**VIT_19s0027g00780 (NADH dehydrogenase [ubiquinone] flavoprotein 1, mitochondrial), Vitis vinifera [F6H4T6]**

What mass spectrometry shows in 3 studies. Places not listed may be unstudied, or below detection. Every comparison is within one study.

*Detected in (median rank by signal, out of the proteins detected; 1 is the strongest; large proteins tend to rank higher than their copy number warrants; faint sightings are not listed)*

berry skin (Vitis vinifera with Vitis berlandieri with Vitis riparia) — #540 of 1000 (1 study)
berry skin (Vitis vinifera with Vitis labrusca) — #510 of 820 (1 study)
young leaf — #930 of 2400 (1 study)
leaf — #1000 of 2900 (1 study)
berry skin — #610 of 1000 (1 study)
leaf (Vitis vinifera with Grapevine red blotch virus) — #1100 of 3000 (1 study)
young leaf (Vitis vinifera with Grapevine red blotch virus) — #980 of 2400 (1 study)

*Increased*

post-veraison vs pre-veraison [berry mesocarp of Niagara Rosada grapevine]: 3.6-fold (n=3)
post-veraison vs veraison [berry mesocarp of Niagara Rosada grapevine]: 2.5-fold (n=3)